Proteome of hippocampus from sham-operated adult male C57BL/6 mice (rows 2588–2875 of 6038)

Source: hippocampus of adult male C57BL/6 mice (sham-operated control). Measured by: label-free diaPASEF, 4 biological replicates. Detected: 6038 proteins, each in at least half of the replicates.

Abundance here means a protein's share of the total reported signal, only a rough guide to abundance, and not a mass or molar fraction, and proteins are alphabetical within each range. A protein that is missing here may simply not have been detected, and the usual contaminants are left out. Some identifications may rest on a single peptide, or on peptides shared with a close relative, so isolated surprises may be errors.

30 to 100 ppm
• Abca13, ATP-binding cassette sub-family A member 13 [Q5SSE9]
• Abcd3, ATP-binding cassette sub-family D member 3 [P55096]
• Abcf1, ATP-binding cassette sub-family F member 1 [Q6P542]
• Abhd10, Palmitoyl-protein thioesterase ABHD10, mitochondrial [Q6PE15]
• Abhd11, sn-1-specific diacylglycerol lipase ABHD11 [Q8K4F5]
• Abraxas2, BRISC complex subunit Abraxas 2 [Q3TCJ1]
• Acap2, Arf-GAP with coiled-coil, ANK repeat and PH domain-containing protein 2 [Q6ZQK5]
• Acot2, Acyl-coenzyme A thioesterase 2, mitochondrial [Q9QYR9]
• Acp6, Lysophosphatidic acid phosphatase type 6 [Q8BP40]
• Acsf3, Malonate--CoA ligase ACSF3, mitochondrial [Q3URE1]
• Adam10, Disintegrin and metalloproteinase domain-containing protein 10 [O35598]
• Adck1, AarF domain-containing protein kinase 1 [Q9D0L4]
• Afdn, Afadin [Q9QZQ1]
• Ago1, Protein argonaute-1 [Q8CJG1]
• Agpat1, 1-acyl-sn-glycerol-3-phosphate acyltransferase alpha [O35083]
• Agpat4, 1-acyl-sn-glycerol-3-phosphate acyltransferase delta [Q8K4X7]
• Agrn, Agrin [A2ASQ1]
• Aimp2, Aminoacyl tRNA synthase complex-interacting multifunctional protein 2 [Q8R010]
• Akap7, A-kinase anchor protein 7 isoform alpha [O55074]
• Alg10b, Dol-P-Glc:Glc(2)Man(9)GlcNAc(2)-PP-Dol alpha-1,2-glucosyltransferase [Q3UGP8]
• Amfr, E3 ubiquitin-protein ligase AMFR [Q9R049]
• Ank1, Ankyrin-1 [Q02357]
• Anxa2, Annexin A2 [P07356]
• Aprt, Adenine phosphoribosyltransferase [P08030]
• Arhgap32, Rho GTPase-activating protein 32 [Q811P8]
• Arhgap35, Rho GTPase-activating protein 35 [Q91YM2]
• Arhgef9, Rho guanine nucleotide exchange factor 9 [Q3UTH8]
• Atg4b, Cysteine protease ATG4B [Q8BGE6]
• Atl2, Atlastin-2 [Q6PA06]
• Atxn2l, Ataxin-2-like protein [Q7TQH0]
• Bax, Apoptosis regulator BAX [Q07813]
• Bcs1l, Mitochondrial chaperone BCS1 [Q9CZP5]
• Borcs5, BLOC-1-related complex subunit 5 [Q9D920]
• Brox, BRO1 domain-containing protein BROX [Q8K2Q7]
• Bscl2, Seipin [Q9Z2E9]
• C1qa, Complement C1q subcomponent subunit A [P98086]
• C1qb, Complement C1q subcomponent subunit B [P14106]
• Carmil1, F-actin-uncapping protein LRRC16A [Q6EDY6]
• Cdc42bpa, Serine/threonine-protein kinase MRCK alpha [Q3UU96]
• Cdc42se2, CDC42 small effector protein 2 [Q8BGH7]
• Cdc5l, Cell division cycle 5-like protein [Q6A068]
• Cdk5r2, Cyclin-dependent kinase 5 activator 2 [O35926]
• Cdkl5, Cyclin-dependent kinase-like 5 [Q3UTQ8]
• Chmp7, Charged multivesicular body protein 7 [Q8R1T1]
• Ciapin1, Anamorsin [Q8WTY4]
• Ckm, Creatine kinase M-type [P07310]
• Clip1, CAP-Gly domain-containing linker protein 1 [Q922J3]
• Cmtm5, CKLF-like MARVEL transmembrane domain-containing protein 5 [Q9D6G9]
• Cnot1, CCR4-NOT transcription complex subunit 1 [Q6ZQ08]
• Cntfr, Ciliary neurotrophic factor receptor subunit alpha [O88507]
• Coa3, Cytochrome c oxidase assembly factor 3 homolog, mitochondrial [Q9D2R6]
• Col1a1, Collagen alpha-1(I) chain [P11087]
• Col1a2, Collagen alpha-2(I) chain [Q01149]
• Cope, Coatomer subunit epsilon [O89079]
• Coq7, NADPH-dependent 3-demethoxyubiquinone 3-hydroxylase, mitochondrial [P97478]
• Cpsf7, Cleavage and polyadenylation specificity factor subunit 7 [Q8BTV2]
• Crbn, Protein cereblon [Q8C7D2]
• Crocc, Rootletin [Q8CJ40]
• Ctnnd1, Catenin delta-1 [P30999]
• Cuta, Protein CutA [Q9CQ89]
• Cyld, Ubiquitin carboxyl-terminal hydrolase CYLD [Q80TQ2]
• Dag1, Dystroglycan 1 [Q62165]
• Dazap1, DAZ-associated protein 1 [Q9JII5]
• Dctn6, Dynactin subunit 6 [Q9WUB4]
• Ddah2, Putative hydrolase DDAH2 [Q99LD8]
• Ddi2, Protein DDI1 homolog 2 [A2ADY9]
• Dennd1a, DENN domain-containing protein 1A [Q8K382]
• Dennd4b, DENN domain-containing protein 4B [Q3U1Y4]
• Dguok, Deoxyguanosine kinase, mitochondrial [Q9QX60]
• Dhodh, Dihydroorotate dehydrogenase (quinone), mitochondrial [O35435]
• Dhrs7, Dehydrogenase/reductase SDR family member 7 [Q9CXR1]
• Dnajb11, DnaJ homolog subfamily B member 11 [Q99KV1]
• Dock3, Dedicator of cytokinesis protein 3 [Q8CIQ7]
• Dr1, Protein Dr1 [Q91WV0]
• Dusp23, Dual specificity protein phosphatase 23 [Q6NT99]
• Ech1, Delta(3,5)-Delta(2,4)-dienoyl-CoA isomerase, mitochondrial [O35459]
• Ehd4, EH domain-containing protein 4 [Q9EQP2]
• Eif2b5, Translation initiation factor eIF2B subunit epsilon [Q8CHW4]
• Eif3h, Eukaryotic translation initiation factor 3 subunit H [Q91WK2]
• Eif3i, Eukaryotic translation initiation factor 3 subunit I [Q9QZD9]
• Eif5b, Eukaryotic translation initiation factor 5B [Q05D44]
• Elavl2, ELAV-like protein 2 [Q60899]
• Elp3, Elongator complex protein 3 [Q9CZX0]
• Emc7, Endoplasmic reticulum membrane protein complex subunit 7 [Q9EP72]
• Emc8, ER membrane protein complex subunit 8 [O70378]
• Eps15, Epidermal growth factor receptor substrate 15 [P42567]
• Exoc5, Exocyst complex component 5 [Q3TPX4]
• Extl2, Exostosin-like 2 [Q9ES89]
• Extl3, Exostosin-like 3 [Q9WVL6]
• Fam131b, Protein FAM131B [Q3TY60]
• Fam169a, Soluble lamin-associated protein of 75 kDa [Q5XG69]
• Fam171a2, Protein FAM171A2 [A2A699]
• Farsa, Phenylalanine--tRNA ligase alpha subunit [Q8C0C7]
• Fcho2, F-BAR domain only protein 2 [Q3UQN2]
• Flad1, FAD synthase [Q8R123]
• Fmnl1, Formin-like protein 1 [Q9JL26]
• Gaa, Lysosomal alpha-glucosidase [P70699]
• Gbe1, 1,4-alpha-glucan-branching enzyme [Q9D6Y9]
• Gcc2, GRIP and coiled-coil domain-containing protein 2 [Q8CHG3]
• Gcdh, Glutaryl-CoA dehydrogenase, mitochondrial [Q60759]
• Gclm, Glutamate--cysteine ligase regulatory subunit [O09172]
• Gfm1, Elongation factor G, mitochondrial [Q8K0D5]
• Gfod1, Glucose-fructose oxidoreductase domain-containing protein 1 [Q3UHD2]
• Gfus, GDP-L-fucose synthase [P23591]
• Gldc, Glycine dehydrogenase (decarboxylating), mitochondrial [Q91W43]
• Glrx5, Glutaredoxin-related protein 5, mitochondrial [Q80Y14]
• Gpcpd1, Glycerophosphocholine phosphodiesterase GPCPD1 [Q8C0L9]
• Gpt, Alanine aminotransferase 1 [Q8QZR5]
• Gpt2, Alanine aminotransferase 2 [Q8BGT5]
• Grm1, Metabotropic glutamate receptor 1 [P97772]
• Grm7, Metabotropic glutamate receptor 7 [Q68ED2]
• Grm8, Metabotropic glutamate receptor 8 [P47743]
• Gss, Glutathione synthetase [P51855]
• Gstz1, Maleylacetoacetate isomerase [Q9WVL0]
• Gtf2i, General transcription factor II-I [Q9ESZ8]
• Hapln4, Hyaluronan and proteoglycan link protein 4 [Q80WM4]
• Hdac2, Histone deacetylase 2 [P70288]
• Hdgfl2, Hepatoma-derived growth factor-related protein 2 [Q3UMU9]
• Hid1, Protein HID1 [Q8R1F6]
• Hnmt, Histamine N-methyltransferase [Q91VF2]
• Hnrnpf, Heterogeneous nuclear ribonucleoprotein F [Q9Z2X1]
• Homer2, Homer protein homolog 2 [Q9QWW1]
• Hsd11b1, 11-beta-hydroxysteroid dehydrogenase 1 [P50172]
• Htra2, Serine protease HTRA2, mitochondrial [Q9JIY5]
• Igbp1, Immunoglobulin-binding protein 1 [Q61249]
• Igsf21, Immunoglobulin superfamily member 21 [Q7TNR6]
• Ilk, Scaffold protein ILK [O55222]
• Inpp5j, Phosphatidylinositol 4,5-bisphosphate 5-phosphatase A [P59644]
• Isoc1, Isochorismatase domain-containing protein 1 [Q91V64]
• Itfg1, T-cell immunomodulatory protein [Q99KW9]
• Itgav, Integrin alpha-V [P43406]
• Itgb1, Integrin beta-1 [P09055]
• Katnal1, Katanin p60 ATPase-containing subunit A-like 1 [Q8K0T4]
• Kcna4, Potassium voltage-gated channel subfamily A member 4 [Q61423]
• Kcnj3, G protein-activated inward rectifier potassium channel 1 [P63250]
• Kif1c, Kinesin-like protein KIF1C [O35071]
• Kit, Mast/stem cell growth factor receptor Kit [P05532]
• Klc4, Kinesin light chain 4 [Q9DBS5]
• Kpna1, Importin subunit alpha-5 [Q60960]
• Ktn1, Kinectin [Q61595]
• Kyat1, Kynurenine--oxoglutarate transaminase 1 [Q8BTY1]
• Lamp5, Lysosome-associated membrane glycoprotein 5 [Q9D387]
• Larp1, La-related protein 1 [Q6ZQ58]
• Ldah, Lipid droplet-associated hydrolase [Q8BVA5]
• Lman1, Protein ERGIC-53 [Q9D0F3]
• Lman2l, VIP36-like protein [P59481]
• Lmtk3, Serine/threonine-protein kinase LMTK3 [Q5XJV6]
• Lnpep, Leucyl-cystinyl aminopeptidase [Q8C129]
• Lrrtm1, Leucine-rich repeat transmembrane neuronal protein 1 [Q8K377]
• Lsm2, U6 snRNA-associated Sm-like protein LSm2 [O35900]
• M6pr, Cation-dependent mannose-6-phosphate receptor [P24668]
• Macrod1, ADP-ribose glycohydrolase MACROD1 [Q922B1]
• Man2c1, Alpha-mannosidase 2C1 [Q91W89]
• Map2k7, Dual specificity mitogen-activated protein kinase kinase 7 [Q8CE90]
• Map7, Ensconsin [O88735]
• Matn4, Matrilin-4 [O89029]
• Mien1, Migration and invasion enhancer 1 [Q9CQ86]
• Mogs, Mannosyl-oligosaccharide glucosidase [Q80UM7]
• Mon2, Protein MON2 homolog [Q80TL7]
• Mpdu1, Mannose-P-dolichol utilization defect 1 protein [Q9R0Q9]
• Mrps23, Small ribosomal subunit protein mS23 [Q8VE22]
• Mrtfb, Myocardin-related transcription factor B [P59759]
• Msrb2, Methionine-R-sulfoxide reductase B2, mitochondrial [Q78J03]
• Mtap, S-methyl-5'-thioadenosine phosphorylase [Q9CQ65]
• Mtx2, Metaxin-2 [O88441]
• Nadk2, NAD kinase 2, mitochondrial [Q8C5H8]
• Ncstn, Nicastrin [P57716]
• Ndel1, Nuclear distribution protein nudE-like 1 [Q9ERR1]
• Nell2, Protein kinase C-binding protein NELL2 [Q61220]
• Nln, Neurolysin, mitochondrial [Q91YP2]
• Noct, Nocturnin [O35710]
• Nol3, Nucleolar protein 3 [Q9D1X0]
• Nop56, Nucleolar protein 56 [Q9D6Z1]
• Nrbp2, Nuclear receptor-binding protein 2 [Q91V36]
• Nt5c2, Cytosolic purine 5'-nucleotidase [Q3V1L4]
• Ntng2, Netrin-G2 [Q8R4F1]
• Nudt5, ADP-sugar pyrophosphatase [Q9JKX6]
• Nwd2, NACHT and WD repeat domain-containing protein 2 [Q6P5U7]
• Osbpl8, Oxysterol-binding protein-related protein 8 [B9EJ86]
• Oscp1, Protein OSCP1 [Q8BHW2]
• Pacs2, Phosphofurin acidic cluster sorting protein 2 [Q3V3Q7]
• Pcnp, PEST proteolytic signal-containing nuclear protein [Q6P8I4]
• Pde4a, 3',5'-cyclic-AMP phosphodiesterase 4A [O89084]
• Pdk2, [Pyruvate dehydrogenase (acetyl-transferring)] kinase isozyme 2, mitochondrial [Q9JK42]
• Pdpk1, 3-phosphoinositide-dependent protein kinase 1 [Q9Z2A0]
• Pdpr, Pyruvate dehydrogenase phosphatase regulatory subunit, mitochondrial [Q7TSQ8]
• Pelp1, Proline-, glutamic acid- and leucine-rich protein 1 [Q9DBD5]
• Pik3r2, Phosphatidylinositol 3-kinase regulatory subunit beta [O08908]
• Pip4p2, Type 2 phosphatidylinositol 4,5-bisphosphate 4-phosphatase [Q9CZX7]
• Pitpnm2, Membrane-associated phosphatidylinositol transfer protein 2 [Q6ZPQ6]
• Plcl1, Inactive phospholipase C-like protein 1 [Q3USB7]
• Ppil1, Peptidyl-prolyl cis-trans isomerase-like 1 [Q9D0W5]
• Ppp1r14a, Protein phosphatase 1 regulatory subunit 14A [Q91VC7]
• Ppp2r5b, Serine/threonine-protein phosphatase 2A 56 kDa regulatory subunit beta isoform [Q6PD28]
• Ppp6r3, Serine/threonine-protein phosphatase 6 regulatory subunit 3 [Q922D4]
• Preb, Guanine nucleotide-exchange factor SEC12 [Q9WUQ2]
• Prkag2, 5'-AMP-activated protein kinase subunit gamma-2 [Q91WG5]
• Prpf8, Pre-mRNA-processing-splicing factor 8 [Q99PV0]
• Psmb8, Proteasome subunit beta type-8 [P28063]
• Pten, Phosphatidylinositol 3,4,5-trisphosphate 3-phosphatase and dual-specificity protein phosphatase PTEN [O08586]
• Ptp4a1, Protein tyrosine phosphatase type IVA 1 [Q63739]
• Ptpru, Receptor-type tyrosine-protein phosphatase U [B1AUH1]
• Rab15, Ras-related protein Rab-15 [Q8K386]
• Rab4a, Ras-related protein Rab-4A [P56371]
• Rab9b, Ras-related protein Rab-9B [Q8BHH2]
• Rabgef1, Rab5 GDP/GTP exchange factor [Q9JM13]
• Rbfox2, RNA binding protein fox-1 homolog 2 [Q8BP71]
• Rbm39, RNA-binding protein 39 [Q8VH51]
• Rbp1, Retinol-binding protein 1 [Q00915]
• Rcc1, Regulator of chromosome condensation [Q8VE37]
• Reps1, RalBP1-associated Eps domain-containing protein 1 [O54916]
• Ric8a, Chaperone Ric-8A [Q3TIR3]
• Rimbp2, RIMS-binding protein 2 [Q80U40]
• Rlbp1, Retinaldehyde-binding protein 1 [Q9Z275]
• Rprd1b, Regulation of nuclear pre-mRNA domain-containing protein 1B [Q9CSU0]
• Rsu1, Ras suppressor protein 1 [Q01730]
• Sbds, Ribosome maturation protein SBDS [P70122]
• Sec13, Protein SEC13 homolog [Q9D1M0]
• Sec23ip, SEC23-interacting protein [Q6NZC7]
• Selenot, Thioredoxin reductase-like selenoprotein T [P62342]
• Serpina1a/Serpina1c, Alpha-1-antitrypsin 1-1 [P07758]
• Serpinb1a, Leukocyte elastase inhibitor A [Q9D154]
• Setdb1, Histone-lysine N-methyltransferase SETDB1 [O88974]
• Sf3a1, Splicing factor 3A subunit 1 [Q8K4Z5]
• Sh3kbp1, SH3 domain-containing kinase-binding protein 1 [Q8R550]
• Slc23a2, Solute carrier family 23 member 2 [Q9EPR4]
• Slc25a10, Mitochondrial dicarboxylate carrier [Q9QZD8]
• Slc30a1, Proton-coupled zinc antiporter SLC30A1 [Q60738]
• Slc30a9, Proton-coupled zinc antiporter SLC30A9, mitochondrial [Q5IRJ6]
• Slc39a10, Zinc transporter ZIP10 [Q6P5F6]
• Smap, Small acidic protein [Q9R0P4]
• Smarcc2, SWI/SNF complex subunit SMARCC2 [Q6PDG5]
• Snrnp200, U5 small nuclear ribonucleoprotein 200 kDa helicase [Q6P4T2]
• Snrpd1, Small nuclear ribonucleoprotein Sm D1 [P62315]
• Snx30, Sorting nexin-30 [Q8CE50]
• Sorcs2, VPS10 domain-containing receptor SorCS2 [Q9EPR5]
• Sparcl1, SPARC-like protein 1 [P70663]
• Spire1, Protein spire homolog 1 [Q52KF3]
• Srrm2, Serine/arginine repetitive matrix protein 2 [Q8BTI8]
• Srrt, Serrate RNA effector molecule homolog [Q99MR6]
• Srsf5, Serine/arginine-rich splicing factor 5 [O35326]
• Stau2, Double-stranded RNA-binding protein Staufen homolog 2 [Q8CJ67]
• Stt3a, Dolichyl-diphosphooligosaccharide--protein glycosyltransferase subunit STT3A [P46978]
• Stx16, Syntaxin-16 [Q8BVI5]
• Stx4, Syntaxin-4 [P70452]
• Syap1, Synapse-associated protein 1 [Q9D5V6]
• Synj2bp, Synaptojanin-2-binding protein [Q9D6K5]
• Taco1, Translational activator of cytochrome c oxidase 1 [Q8K0Z7]
• Tamm41, Phosphatidate cytidylyltransferase, mitochondrial [Q3TUH1]
• Taok2, Serine/threonine-protein kinase TAO2 [Q6ZQ29]
• Tars2, Threonine--tRNA ligase, mitochondrial [Q3UQ84]
• Tbc1d17, TBC1 domain family member 17 [Q8BYH7]
• Tbcc, Tubulin-specific chaperone C [Q8VCN9]
• Tcp11l1, T-complex protein 11-like protein 1 [Q8BTG3]
• Timm23, Mitochondrial import inner membrane translocase subunit Tim23 [Q9WTQ8]
• Timm9, Mitochondrial import inner membrane translocase subunit Tim9 [Q9WV98]
• Tmed2, Transmembrane emp24 domain-containing protein 2 [Q9R0Q3]
• Tmem106b, Transmembrane protein 106B [Q80X71]
• Tmem121b, Transmembrane protein 121B [Q99MX7]
• Tmem160, Transmembrane protein 160 [Q9D938]
• Tmem254, Transmembrane protein 254 [P0DN89]
• Tmem263, Transmembrane protein 263 [Q9DAM7]
• Tnik, Traf2 and NCK-interacting protein kinase [P83510]
• Tnpo3, Transportin-3 [Q6P2B1]
• Top2b, DNA topoisomerase 2-beta [Q64511]
• Traf3, TNF receptor-associated factor 3 [Q60803]
• Trappc1, Trafficking protein particle complex subunit 1 [Q5NCF2]
• Trappc12, Trafficking protein particle complex subunit 12 [Q8K2L8]
• Trappc2, Trafficking protein particle complex subunit 2 [Q9CQP2]
• Trp53i11, Tumor protein p53-inducible protein 11 [Q4QQM4]
• Tsnax, Translin-associated protein X [Q9QZE7]
• Tsr2, Pre-rRNA-processing protein TSR2 homolog [Q8C8T8]
• Ttc1, Tetratricopeptide repeat protein 1 [Q91Z38]
• Tuba1c, Tubulin alpha-1C chain [P68373]
• Tubg1, Tubulin gamma-1 chain [P83887]
• Ube2v2, Ubiquitin-conjugating enzyme E2 variant 2 [Q9D2M8]
• Ube2z, Ubiquitin-conjugating enzyme E2 Z [Q3UE37]
• Ubxn4, UBX domain-containing protein 4 [Q8VCH8]
• Vcam1, Vascular cell adhesion protein 1 [P29533]
• Vcpip1, Deubiquitinating protein VCPIP1 [Q8CDG3]
• Vps25, Vacuolar protein-sorting-associated protein 25 [Q9CQ80]
• Vps33a, Vacuolar protein sorting-associated protein 33A [Q9D2N9]
• Wdr54, WD repeat-containing protein 54 [Q9R0D8]
• Wdr77, Methylosome protein WDR77 [Q99J09]
• Zer1, Protein zer-1 homolog [Q80ZJ6]
• Znf207, BUB3-interacting and GLEBS motif-containing protein ZNF207 [Q9JMD0]
• Zw10, Centromere/kinetochore protein zw10 homolog [O54692]
• Zyg11b, Protein zyg-11 homolog B [Q3UFS0]